**TG 60:5**

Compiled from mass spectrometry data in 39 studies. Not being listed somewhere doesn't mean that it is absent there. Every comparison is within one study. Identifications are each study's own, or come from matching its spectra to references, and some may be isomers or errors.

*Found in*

liver (Mus musculus) | 6 studies
blood plasma (Homo sapiens) | 4 studies
blood serum (Homo sapiens) | 4 studies
subcutaneous adipose tissue (Homo sapiens) | 2 studies
blood plasma (Rattus norvegicus) | 2 studies
MDA-MB-468 cells (Homo sapiens) | 1 study
Huh7 cells (Homo sapiens) | 1 study
Huh-7 Lok cells (Homo sapiens) | 1 study
BT-549 cells (Homo sapiens) | 1 study
visceral adipose tissue (Homo sapiens) | 1 study
prostate (Homo sapiens) | 1 study
hepatocytes (Homo sapiens) | 1 study
stool (Homo sapiens) | 1 study
Hep3B cells (Homo sapiens) | 1 study
A549 cells (Homo sapiens) | 1 study
sciatic nerve (Mus musculus) | 1 study
epididymal adipose tissue (Mus musculus) | 1 study
skeletal muscle (Mus musculus) | 1 study
kidney (Mus musculus) | 1 study
lung airways (Mus musculus) | 1 study
heart (Mus musculus) | 1 study
inguinal adipose tissue (Mus musculus) | 1 study
perigonadal adipose tissue (Mus musculus) | 1 study
blood plasma (Mus musculus) | 1 study
MC38 tumor (Mus musculus) | 1 study
visceral adipose tissue (Mus musculus) | 1 study
leaf (Ocimum basilicum) | 1 study
supraspinatus muscle (Rattus norvegicus) | 1 study
distal colon (Rattus norvegicus) | 1 study
blood serum (Rattus norvegicus) | 1 study
fruit (Solanum lycopersicum) | 1 study

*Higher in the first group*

GLA-rich borage oil meal vs control fat meal, both at 2 h, in blood plasma of healthy adults in a meal-challenge crossover study: 13x (n=20)
GLA-rich borage oil meal vs control fat meal, both at 4 h, in blood plasma of healthy adults in a meal-challenge crossover study: 10x (n=20)
2 h after GLA-rich meal vs fasting baseline, in blood plasma of healthy adults in a meal-challenge crossover study: 21x (n=22)
2 h vs 0 h after a gamma-linolenic acid (borage oil) meal, in blood plasma of healthy adult volunteers: 8.9x (n=22)
4 h vs 0 h after a gamma-linolenic acid (borage oil) meal, in blood plasma of healthy adult volunteers: 9.7x (n=22)
gamma-linolenic acid (borage oil) meal vs control-fat meal, 2 h after the meal, in blood plasma of healthy adult volunteers: 5.6x (n=20)
gamma-linolenic acid (borage oil) meal vs control-fat meal, 4 h after the meal, in blood plasma of healthy adult volunteers: 6.8x (n=20)
2 h after GLA-rich borage oil meal vs before the meal, in blood plasma of healthy adults: 7.4x (n=22)
4 h after GLA-rich borage oil meal vs before the meal, in blood plasma of healthy adults: 6x (n=22)
GLA-rich borage oil meal vs control fat meal, both 2 h after the meal, in blood plasma of healthy adults: 5.5x (n=20)
GLA-rich borage oil meal vs control fat meal, both 4 h after the meal, in blood plasma of healthy adults: 4.3x (n=20)
2 h vs 0 h after gamma-linolenic acid fat meal, in blood plasma of healthy adults: 16x (n=22)
4 h vs 0 h after gamma-linolenic acid fat meal, in blood plasma of healthy adults: 14x (n=22)
gamma-linolenic acid fat meal vs control fat meal, 2 h after the meal, in blood plasma of healthy adults: 10x (n=20)
gamma-linolenic acid fat meal vs control fat meal, 4 h after the meal, in blood plasma of healthy adults: 9.6x (n=20)
GLA fat meal (4 h) vs control fat meal (4 h), in blood plasma of healthy adult volunteers: 43x (n=20)
2 h after GLA fat meal vs baseline, in blood plasma of healthy adult volunteers: 210x (n=22)
4 h after GLA fat meal vs baseline, in blood plasma of healthy adult volunteers: 160x (n=22)
2 h vs 0 h after gamma-linolenic acid fat meal, in blood plasma of healthy adult humans: 20x (n=22)
4 h vs 0 h after gamma-linolenic acid fat meal, in blood plasma of healthy adult humans: 17x (n=22)
gamma-linolenic acid fat meal vs control fat meal, at 2 h, in blood plasma of healthy adult humans: 13x (n=20)
gamma-linolenic acid fat meal vs control fat meal, at 4 h, in blood plasma of healthy adult humans: 13x (n=20)
GLA-rich borage oil meal vs control fat meal, 2 h after the meal, in blood plasma of healthy adults: 26x (n=20)
GLA-rich borage oil meal vs control fat meal, 4 h after the meal, in blood plasma of healthy adults: 24x (n=20)
2 h after GLA-rich borage oil meal vs before the meal, in blood plasma of healthy adults: 34x (n=22)
4 h after GLA-rich borage oil meal vs before the meal, in blood plasma of healthy adults: 36x (n=22)
gamma-linolenic acid (borage oil) meal vs control fat meal, both at 2 h, in blood plasma of healthy adults: 8.4x (n=20)
gamma-linolenic acid (borage oil) meal vs control fat meal, both at 4 h, in blood plasma of healthy adults: 6.8x (n=20)
4 h after gamma-linolenic acid (borage oil) meal vs before the meal, in blood plasma of healthy adults: 8x (n=22)
after meal vs before meal, control low-fat diet, in blood plasma of rats fed a low-fat control diet: 2.3x (n=10)
high-fat diet vs low-fat control diet, before meal, in blood plasma of rats fed a high-fat diet vs blood plasma of rats fed a low-fat control diet: 2.7x (n=10)
eleostearic acid (25 µM, 8 h) vs vehicle, both with non-targeting siRNA, in human BT-549 breast cancer cells: 1.8x (n=3)
eleostearic acid (25 µM, 8 h) vs vehicle, both with ACSL1 siRNA, in human BT-549 breast cancer cells: 1.6x (n=3)
oleic acid (24 h) vs basal medium, in wild-type PNPLA3 cells, in human Hep3B cells expressing wild-type PNPLA3: 2.3x (n=12)
oleic acid (24 h) vs basal medium, in PNPLA3(I148M) cells, in human Hep3B cells expressing PNPLA3(I148M): 2.3x (n=12)
fatty acid-enriched medium vs untreated, in cultured primary human hepatocytes: 2.1x (n=4)
db/db diabetic vs db/m control, in sciatic nerve of mice: 1.6x (n=10)

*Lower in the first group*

myriocin vs no myriocin, both on trans-unsaturated high-fat diet, in blood plasma of Ldlr-/- mice fed a high-fat diet enriched in trans unsaturated fatty acids: 2.8x (n=10)
repeated closed-head impacts vs sham, 4 h after, in serum of adult male and female Sprague-Dawley rats: 2.6x (n=11)
house dust mite sensitization vs saline, filtered air, in microdissected lung airways of adult male BALB/c mice: 1.6x (n=8)
high fat diet vs control diet, in visceral adipose tissue of C57BL/6 mice bearing MC38 tumors: 2.2x (n=5)